== Gallus gallus SRL, Sarcalumenin ==

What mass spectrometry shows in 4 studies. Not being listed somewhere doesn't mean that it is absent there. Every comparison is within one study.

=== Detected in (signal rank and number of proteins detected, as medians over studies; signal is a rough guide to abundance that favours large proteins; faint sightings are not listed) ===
  breast muscle	no. 54 of 840 (2 studies, 52 to 56)
  skeletal muscle	no. 600 of 1000 (1 study)

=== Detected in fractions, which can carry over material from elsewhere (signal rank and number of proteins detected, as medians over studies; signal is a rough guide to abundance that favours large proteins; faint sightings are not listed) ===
  pectoralis major muscle, sarcoplasmic reticulum	no. 8 of 1700 (1 study)